# Pseudomonas putida PP_1499 – Flavohemoglobin expression-modulating QEGLA motif protein

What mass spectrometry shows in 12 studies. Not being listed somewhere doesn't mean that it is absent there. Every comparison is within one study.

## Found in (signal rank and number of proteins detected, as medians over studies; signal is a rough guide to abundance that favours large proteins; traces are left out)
cultured cells | no. 940 of 2100 (12 studies, middle half 840 to 1200)

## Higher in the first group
Pseudomonas putida KT2440 wild-type strain cultures | acetate vs glucose as carbon source | 13× (n=3)
Pseudomonas putida KT2440 engineered strain 2595 | 24 h vs 8 h in tubes | 1.7× (n=3)
Pseudomonas putida KT2440 engineered strain 2595 | 48 h vs 8 h in tubes | 1.9× (n=3)
Pseudomonas putida KT2440 CRISPRi strains engineered for isoprenol production | CRISPRi PP_0368+PP_0751+PP_0812+PP_0815 vs control strain | 1.7× (n=3)
Pseudomonas putida KT2440 CRISPRi strains engineered for isoprenol production | CRISPRi PP_0813+PP_0814+PP_0815 vs control strain | 1.7× (n=3)

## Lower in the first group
Pseudomonas putida KT2440 strain HGL0500 cultured in M9 glucose medium | isoprenol vs no isoprenol | quantified only in 0500 no isoprenol (n=3)